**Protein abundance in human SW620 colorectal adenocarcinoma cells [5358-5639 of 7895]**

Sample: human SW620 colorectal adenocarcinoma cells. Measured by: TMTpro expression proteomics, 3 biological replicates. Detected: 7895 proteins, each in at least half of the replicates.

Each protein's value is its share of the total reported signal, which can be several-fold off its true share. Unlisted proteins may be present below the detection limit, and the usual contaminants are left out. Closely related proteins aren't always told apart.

gene	protein id	description	amount (ppm)
CCDC117	Q8IWD4	Coiled-coil domain-containing protein 117	8.4
SIPA1L1	O43166	Signal-induced proliferation-associated 1-like protein 1	8.4
ATP5MJ	P56378	ATP synthase F(0) complex subunit j, mitochondrial	8.4
PTS	Q03393	6-pyruvoyl tetrahydrobiopterin synthase	8.4
HSCB	Q8IWL3	Iron-sulfur cluster co-chaperone protein HscB	8.4
SEMA4C	Q9C0C4	Semaphorin-4C	8.4
APBB2	Q92870	Amyloid beta precursor protein binding family B member 2	8.3
SCN5A	Q14524	Sodium channel protein type 5 subunit alpha	8.3
PVR	P15151	Poliovirus receptor	8.3
FASTKD3	Q14CZ7	FAST kinase domain-containing protein 3, mitochondrial	8.3
INIP	Q9NRY2	SOSS complex subunit C	8.3
FBXO2	Q9UK22	F-box only protein 2	8.3
HS2ST1	Q7LGA3	Heparan sulfate 2-O-sulfotransferase 1	8.3
GET1	O00258	Guided entry of tail-anchored proteins factor 1	8.3
TOMM7	Q9P0U1	Mitochondrial import receptor subunit TOM7 homolog	8.3
ATAD2B	Q9ULI0	ATPase family AAA domain-containing protein 2B	8.3
INO80	Q9ULG1	Chromatin-remodeling ATPase INO80	8.3
PIKFYVE	Q9Y2I7	1-phosphatidylinositol 3-phosphate 5-kinase	8.3
CCNC	P24863	Cyclin-C	8.3
HDAC8	Q9BY41	Histone deacetylase 8	8.3
AMZ2	Q86W34	Archaemetzincin-2	8.3
AMFR	Q9UKV5	E3 ubiquitin-protein ligase AMFR	8.3
MED20	Q9H944	Mediator of RNA polymerase II transcription subunit 20	8.3
DPY30	Q9C005	Protein dpy-30 homolog	8.2
MAP4K3	Q8IVH8	Mitogen-activated protein kinase kinase kinase kinase 3	8.2
MT-ND5	P03915	NADH-ubiquinone oxidoreductase chain 5	8.2
KANK2	Q63ZY3	KN motif and ankyrin repeat domain-containing protein 2	8.2
CENPU	Q71F23	Centromere protein U	8.2
WDR62	O43379	WD repeat-containing protein 62	8.2
UBE2J1	Q9Y385	Ubiquitin-conjugating enzyme E2 J1	8.2
CDYL	Q9Y232	Chromodomain Y-like protein	8.2
GAMT	Q14353	Guanidinoacetate N-methyltransferase	8.2
PFKFB3	Q16875	6-phosphofructo-2-kinase/fructose-2,6-bisphosphatase 3	8.2
LIMD2	Q9BT23	LIM domain-containing protein 2	8.2
GDF3	Q9NR23	Growth/differentiation factor 3	8.2
TIMM22	Q9Y584	Mitochondrial import inner membrane translocase subunit Tim22	8.2
ACTR6	Q9GZN1	Actin-related protein 6	8.2
DHDDS	Q86SQ9	Dehydrodolichyl diphosphate synthase complex subunit DHDDS	8.2
ZNF385A	Q96PM9	Zinc finger protein 385A	8.2
ERCC4	Q92889	DNA repair endonuclease XPF	8.2
TMEM9	Q9P0T7	Proton-transporting V-type ATPase complex assembly regulator TMEM9	8.2
FCSK	Q8N0W3	L-fucose kinase	8.2
NHSL3	Q9P206	NHS-like protein 3	8.2
PSMB9	P28065	Proteasome subunit beta type-9	8.2
ZNF579	Q8NAF0	Zinc finger protein 579	8.2
ACTR3B	Q9P1U1	Actin-related protein 3B	8.1
SQLE	Q14534	Squalene monooxygenase	8.1
PDK1	Q15118	[Pyruvate dehydrogenase (acetyl-transferring)] kinase isozyme 1, mitochondrial	8.1
MSANTD4	Q8NCY6	Myb/SANT-like DNA-binding domain-containing protein 4	8.1
SOX11	P35716	Transcription factor SOX-11	8.1
GCC1	Q96CN9	GRIP and coiled-coil domain-containing protein 1	8.1
PRXL2A	Q9BRX8	Peroxiredoxin-like 2A	8.1
SH2D3A	Q9BRG2	SH2 domain-containing protein 3A	8.1
NME3	Q13232	Nucleoside diphosphate kinase 3	8.1
DNMBP	Q6XZF7	Dynamin-binding protein	8.1
TNIP1	Q15025	TNFAIP3-interacting protein 1	8.1
KCTD5	Q9NXV2	BTB/POZ domain-containing protein KCTD5	8.1
SIPA1	Q96FS4	Signal-induced proliferation-associated protein 1	8.1
NAF1	Q96HR8	H/ACA ribonucleoprotein complex non-core subunit NAF1	8.1
ZAP70	P43403	Tyrosine-protein kinase ZAP-70	8.1
TSEN15	Q8WW01	tRNA-splicing endonuclease subunit Sen15	8.1
SDSL	Q96GA7	Serine dehydratase-like	8.1
CLCN3	P51790	H(+)/Cl(-) exchange transporter 3	8.1
FBXO11	Q86XK2	F-box only protein 11	8.1
LCMT2	O60294	tRNA wybutosine-synthesizing protein 4	8.1
FAM177A1	Q8N128	Protein FAM177A1	8.1
YPEL5	P62699	Protein yippee-like 5	8.1
NAA30	Q147X3	N-alpha-acetyltransferase 30	8
CA8	P35219	Carbonic anhydrase-related protein	8
POLE4	Q9NR33	DNA polymerase epsilon subunit 4	8
SNAPIN	O95295	SNARE-associated protein Snapin	8
TYW1	Q9NV66	S-adenosyl-L-methionine-dependent tRNA 4-demethylwyosine synthase TYW1	8
SPANXD	Q9BXN6	Sperm protein associated with the nucleus on the X chromosome D	8
PLXNB1	O43157	Plexin-B1	8
MYORG	Q6NSJ0	Myogenesis-regulating glycosidase	8
TMEM87B	Q96K49	Transmembrane protein 87B	8
MRPL33	O75394	Large ribosomal subunit protein bL33m	7.9
TTL	Q8NG68	Tubulin--tyrosine ligase	7.9
DPP8	Q6V1X1	Dipeptidyl peptidase 8	7.9
DCAF8	Q5TAQ9	DDB1- and CUL4-associated factor 8	7.9
AP3S2	P59780	AP-3 complex subunit sigma-2	7.9
OXNAD1	Q96HP4	Oxidoreductase NAD-binding domain-containing protein 1	7.9
CHMP3	Q9Y3E7	Charged multivesicular body protein 3	7.9
SDR39U1	Q9NRG7	Epimerase family protein SDR39U1	7.9
P3H4	Q92791	Endoplasmic reticulum protein SC65	7.9
SAC3D1	A6NKF1	SAC3 domain-containing protein 1	7.9
CHTF18	Q8WVB6	Chromosome transmission fidelity protein 18 homolog	7.8
TIMM17B	O60830	Mitochondrial import inner membrane translocase subunit Tim17-B	7.8
ADAM15	Q13444	Disintegrin and metalloproteinase domain-containing protein 15	7.8
CLDND1	Q9NY35	Claudin domain-containing protein 1	7.8
NARF	Q9UHQ1	Nuclear prelamin A recognition factor	7.8
FEM1B	Q9UK73	Protein fem-1 homolog B	7.8
GOLGA8R	I6L899	Golgin subfamily A member 8R	7.8
SUMO4	Q6EEV6	Small ubiquitin-related modifier 4	7.8
PGGT1B	P53609	Geranylgeranyl transferase type-1 subunit beta	7.8
NOL3	O60936	Nucleolar protein 3	7.8
PRMT9	Q6P2P2	Protein arginine N-methyltransferase 9	7.8
ST14	Q9Y5Y6	Suppressor of tumorigenicity 14 protein	7.8
ANKRD13A	Q8IZ07	Ankyrin repeat domain-containing protein 13A	7.8
EFNB2	P52799	Ephrin-B2	7.8
FAM76A	Q8TAV0	Protein FAM76A	7.8
DCAF6	Q58WW2	DDB1- and CUL4-associated factor 6	7.8
MRM2	Q9UI43	rRNA methyltransferase 2, mitochondrial	7.8
RNF168	Q8IYW5	E3 ubiquitin-protein ligase RNF168	7.8
FGD3	Q5JSP0	FYVE, RhoGEF and PH domain-containing protein 3	7.8
ARHGEF18	Q6ZSZ5	Rho guanine nucleotide exchange factor 18	7.8
SETD1A	O15047	Histone-lysine N-methyltransferase SETD1A	7.8
STK11	Q15831	Serine/threonine-protein kinase STK11	7.7
LYRM2	Q9NU23	LYR motif-containing protein 2	7.7
SIAH1	Q8IUQ4	E3 ubiquitin-protein ligase SIAH1	7.7
MOB3A	Q96BX8	MOB kinase activator 3A	7.7
ZMIZ2	Q8NF64	Zinc finger MIZ domain-containing protein 2	7.7
SLC25A33	Q9BSK2	Solute carrier family 25 member 33	7.7
TTC39C	Q8N584	Tetratricopeptide repeat protein 39C	7.7
FAM168A	Q92567	Protein FAM168A	7.7
BAG1	Q99933	BAG family molecular chaperone regulator 1	7.7
PCTP	Q9UKL6	Phosphatidylcholine transfer protein	7.7
FOXO3	O43524	Forkhead box protein O3	7.7
NUBPL	Q8TB37	Iron-sulfur cluster transfer protein NUBPL	7.7
DENND10	Q8TCE6	DENN domain-containing protein 10	7.7
KAT6A	Q92794	Histone acetyltransferase KAT6A	7.7
Q6ZSR9	Q6ZSR9	Uncharacterized protein FLJ45252	7.7
ABHD17C	Q6PCB6	Alpha/beta hydrolase domain-containing protein 17C	7.7
GNAT3	A8MTJ3	Guanine nucleotide-binding protein G(t) subunit alpha-3	7.7
STEAP1	Q9UHE8	STEAP1 protein	7.7
LAMTOR2	Q9Y2Q5	Ragulator complex protein LAMTOR2	7.7
SPATA20	Q8TB22	Spermatogenesis-associated protein 20	7.7
STAT2	P52630	Signal transducer and activator of transcription 2	7.7
ANKRD52	Q8NB46	Serine/threonine-protein phosphatase 6 regulatory ankyrin repeat subunit C	7.6
SLC30A7	Q8NEW0	Zinc transporter 7	7.6
TRAPPC6A	O75865	Trafficking protein particle complex subunit 6A	7.6
UTRN	P46939	Utrophin	7.6
TCF7L2	Q9NQB0	Transcription factor 7-like 2	7.6
TSC2	P49815	Tuberin	7.6
MGST2	Q99735	Microsomal glutathione S-transferase 2	7.6
ARL2BP	Q9Y2Y0	ADP-ribosylation factor-like protein 2-binding protein	7.6
RPP25	Q9BUL9	Ribonuclease P protein subunit p25	7.6
JAG2	Q9Y219	Protein jagged-2	7.6
MYOCD	Q8IZQ8	Myocardin	7.6
NFIC	P08651	Nuclear factor 1 C-type	7.6
VMA12	Q8N511	Vacuolar ATPase assembly protein VMA12	7.6
CCDC82	Q8N4S0	Coiled-coil domain-containing protein 82	7.6
ZFP36L2	P47974	mRNA decay activator protein ZFP36L2	7.5
CAMKMT	Q7Z624	Calmodulin-lysine N-methyltransferase	7.5
GTPBP2	Q9BX10	GTP-binding protein 2	7.5
ICA1	Q05084	Islet cell autoantigen 1	7.5
ZNF277	Q9NRM2	Zinc finger protein 277	7.5
CDKN2C	P42773	Cyclin-dependent kinase 4 inhibitor C	7.5
SMG7	Q92540	Nonsense-mediated mRNA decay factor SMG7	7.5
GIGYF1	O75420	GRB10-interacting GYF protein 1	7.5
ZNF768	Q9H5H4	Zinc finger protein 768	7.5
HAUS7	Q99871	HAUS augmin-like complex subunit 7	7.5
CDK10	Q15131	Cyclin-dependent kinase 10	7.5
TSPAN14	Q8NG11	Tetraspanin-14	7.5
TANC1	Q9C0D5	Protein TANC1	7.5
CCND1	P24385	G1/S-specific cyclin-D1	7.5
SYNE1	Q8NF91	Nesprin-1	7.5
POLE3	Q9NRF9	DNA polymerase epsilon subunit 3	7.4
ARL13B	Q3SXY8	ADP-ribosylation factor-like protein 13B	7.4
MTERF4	Q7Z6M4	Transcription termination factor 4, mitochondrial	7.4
DYRK1A	Q13627	Dual specificity tyrosine-phosphorylation-regulated kinase 1A	7.4
CHD3	Q12873	Chromodomain-helicase-DNA-binding protein 3	7.4
PPT2	Q9UMR5	Lysosomal thioesterase PPT2	7.4
MED27	Q6P2C8	Mediator of RNA polymerase II transcription subunit 27	7.4
SPG11	Q96JI7	Spatacsin	7.4
ATF2	P15336	Cyclic AMP-dependent transcription factor ATF-2	7.4
TRAPPC13	A5PLN9	Trafficking protein particle complex subunit 13	7.4
CGREF1	Q99674	Cell growth regulator with EF hand domain protein 1	7.4
PUS3	Q9BZE2	tRNA pseudouridine(38/39) synthase	7.4
LARP1B	Q659C4	La-related protein 1B	7.3
GTF2IRD1	Q9UHL9	General transcription factor II-I repeat domain-containing protein 1	7.3
VHL	P40337	von Hippel-Lindau disease tumor suppressor	7.3
KIF18A	Q8NI77	Kinesin-like protein KIF18A	7.3
UEVLD	Q8IX04	Ubiquitin-conjugating enzyme E2 variant 3	7.3
TMEM102	Q8N9M5	Transmembrane protein 102	7.3
RABGAP1L	Q5R372	Rab GTPase-activating protein 1-like	7.3
DDA1	Q9BW61	DET1- and DDB1-associated protein 1	7.3
LIG4	P49917	DNA ligase 4	7.3
YOD1	Q5VVQ6	Ubiquitin thioesterase OTU1	7.3
DUSP11	O75319	RNA/RNP complex-1-interacting phosphatase	7.3
POT1	Q9NUX5	Protection of telomeres protein 1	7.3
WDR83	Q9BRX9	WD repeat domain-containing protein 83	7.3
PPP2R5B	Q15173	Serine/threonine-protein phosphatase 2A 56 kDa regulatory subunit beta isoform	7.3
AGPAT2	O15120	1-acyl-sn-glycerol-3-phosphate acyltransferase beta	7.2
HSD17B7	P56937	3-keto-steroid reductase/17-beta-hydroxysteroid dehydrogenase 7	7.2
TATDN3	Q17R31	Deoxyribonuclease TATDN3	7.2
ACAD10	Q6JQN1	Acyl-CoA dehydrogenase family member 10	7.2
STK35	Q8TDR2	Serine/threonine-protein kinase 35	7.2
MANEA	Q5SRI9	Glycoprotein endo-alpha-1,2-mannosidase	7.2
RLIM	Q9NVW2	E3 ubiquitin-protein ligase RLIM	7.2
MCRIP2	Q9BUT9	MAPK regulated corepressor interacting protein 2	7.2
RFX5	P48382	DNA-binding protein RFX5	7.2
PLPP6	Q8IY26	Polyisoprenoid diphosphate/phosphate phosphohydrolase PLPP6	7.2
CSNK1G1	Q9HCP0	Casein kinase I isoform gamma-1	7.2
MTG1	Q9BT17	Mitochondrial ribosome-associated GTPase 1	7.2
RCOR2	Q8IZ40	REST corepressor 2	7.2
YES1	P07947	Tyrosine-protein kinase Yes	7.2
FDX2	Q6P4F2	Ferredoxin-2, mitochondrial	7.2
CEP170B	Q9Y4F5	Centrosomal protein of 170 kDa protein B	7.2
NFATC2IP	Q8NCF5	NFATC2-interacting protein	7.2
NEU1	Q99519	Sialidase-1	7.2
CLCN5	P51795	H(+)/Cl(-) exchange transporter 5	7.2
CDK17	Q00537	Cyclin-dependent kinase 17	7.1
ARSB	P15848	Arylsulfatase B	7.1
CYP27A1	Q02318	Sterol 26-hydroxylase, mitochondrial	7.1
SPC24	Q8NBT2	Kinetochore protein Spc24	7.1
XPR1	Q9UBH6	Solute carrier family 53 member 1	7.1
BBX	Q8WY36	HMG box transcription factor BBX	7.1
ARHGAP27	Q6ZUM4	Rho GTPase-activating protein 27	7.1
VPS39	Q96JC1	Vam6/Vps39-like protein	7.1
SLC11A2	P49281	Natural resistance-associated macrophage protein 2	7.1
HAUS4	Q9H6D7	HAUS augmin-like complex subunit 4	7.1
CTDNEP1	O95476	CTD nuclear envelope phosphatase 1	7.1
MAPK12	P53778	Mitogen-activated protein kinase 12	7.1
RWDD4	Q6NW29	RWD domain-containing protein 4	7.1
DCP2	Q8IU60	m7GpppN-mRNA hydrolase	7.1
MED26	O95402	Mediator of RNA polymerase II transcription subunit 26	7.1
RNF169	Q8NCN4	E3 ubiquitin-protein ligase RNF169	7
BLOC1S4	Q9NUP1	Biogenesis of lysosome-related organelles complex 1 subunit 4	7
PIGM	Q9H3S5	GPI alpha-1,4-mannosyltransferase I, catalytic subunit	7
RETSAT	Q6NUM9	All-trans-retinol 13,14-reductase	7
LAMA5	O15230	Laminin subunit alpha-5	7
MGAT4B	Q9UQ53	Alpha-1,3-mannosyl-glycoprotein 4-beta-N-acetylglucosaminyltransferase B	7
KBTBD2	Q8IY47	Kelch repeat and BTB domain-containing protein 2	7
DDX59	Q5T1V6	Probable ATP-dependent RNA helicase DDX59	7
TBC1D20	Q96BZ9	TBC1 domain family member 20	7
CAMKK2	Q96RR4	Calcium/calmodulin-dependent protein kinase kinase 2	7
RAB3B	P20337	Ras-related protein Rab-3B	7
ZNF507	Q8TCN5	Zinc finger protein 507	7
C6orf132	Q5T0Z8	Uncharacterized protein C6orf132	7
ERICH1	Q86X53	Glutamate-rich protein 1	7
CASP8	Q14790	Caspase-8	7
SSNA1	O43805	Microtubule nucleation factor SSNA1	7
AGRN	O00468	Agrin	6.9
USP32	Q8NFA0	Ubiquitin carboxyl-terminal hydrolase 32	6.9
MT-ND1	P03886	NADH-ubiquinone oxidoreductase chain 1	6.9
PRKAA2	P54646	5'-AMP-activated protein kinase catalytic subunit alpha-2	6.9
CEBPB	P17676	CCAAT/enhancer-binding protein beta	6.9
GPR180	Q86V85	Integral membrane protein GPR180	6.9
NPAT	Q14207	Protein NPAT	6.9
LIMK2	P53671	LIM domain kinase 2	6.9
ADSS1	Q8N142	Adenylosuccinate synthetase isozyme 1	6.9
SUMF1	Q8NBK3	Formylglycine-generating enzyme	6.9
CIAO3	Q9H6Q4	Cytosolic iron-sulfur assembly component 3	6.9
MALSU1	Q96EH3	Mitochondrial assembly of ribosomal large subunit protein 1	6.9
PIP4P1	Q86T03	Type 1 phosphatidylinositol 4,5-bisphosphate 4-phosphatase	6.9
DYSF	O75923	Dysferlin	6.9
FPGT	O14772	Fucose-1-phosphate guanylyltransferase	6.9
TSPAN13	O95857	Tetraspanin-13	6.9
CTSH	P09668	Pro-cathepsin H	6.9
DHX32	Q7L7V1	Putative pre-mRNA-splicing factor ATP-dependent RNA helicase DHX32	6.9
HNF1A	P20823	Hepatocyte nuclear factor 1-alpha	6.9
FBXW2	Q9UKT8	F-box/WD repeat-containing protein 2	6.9
MAP3K4	Q9Y6R4	Mitogen-activated protein kinase kinase kinase 4	6.9
SNRNP27	Q8WVK2	U4/U6.U5 small nuclear ribonucleoprotein 27 kDa protein	6.9
LGALSL	Q3ZCW2	Galectin-related protein	6.8
RGPD8	O14715	RANBP2-like and GRIP domain-containing protein 8	6.8
TAF1	P21675	Transcription initiation factor TFIID subunit 1	6.8
HSBP1	O75506	Heat shock factor-binding protein 1	6.8
SLC29A2	Q14542	Equilibrative nucleoside transporter 2	6.8
GSDMA	Q96QA5	Gasdermin-A	6.8
ZBTB14	O43829	Zinc finger and BTB domain-containing protein 14	6.8
SPRYD3	Q8NCJ5	SPRY domain-containing protein 3	6.8
IRAK4	Q9NWZ3	Interleukin-1 receptor-associated kinase 4	6.8
TBC1D10B	Q4KMP7	TBC1 domain family member 10B	6.8
SNX4	O95219	Sorting nexin-4	6.8
SPRYD7	Q5W111	SPRY domain-containing protein 7	6.8
SLC25A26	Q70HW3	Mitochondrial S-adenosylmethionine carrier protein	6.8
SELENOO	Q9BVL4	Protein adenylyltransferase SelO, mitochondrial	6.8
PMS2	P54278	Mismatch repair endonuclease PMS2	6.7
MTR	Q99707	Methionine synthase	6.7
TRAPPC12	Q8WVT3	Trafficking protein particle complex subunit 12	6.7
ELP5	Q8TE02	Elongator complex protein 5	6.7
PTRH1	Q86Y79	Peptidyl-tRNA hydrolase	6.7
MTMR6	Q9Y217	Phosphatidylinositol-3,5-bisphosphate 3-phosphatase MTMR6	6.7
IBTK	Q9P2D0	Inhibitor of Bruton tyrosine kinase	6.7
MLLT1	Q03111	Protein ENL	6.7
FAM234B	A2RU67	Protein FAM234B	6.7
DENND4A	Q7Z401	C-myc promoter-binding protein	6.7
TECPR1	Q7Z6L1	Tectonin beta-propeller repeat-containing protein 1	6.7
CMC4	P56277	Cx9C motif-containing protein 4	6.7
KLF16	Q9BXK1	Krueppel-like factor 16	6.7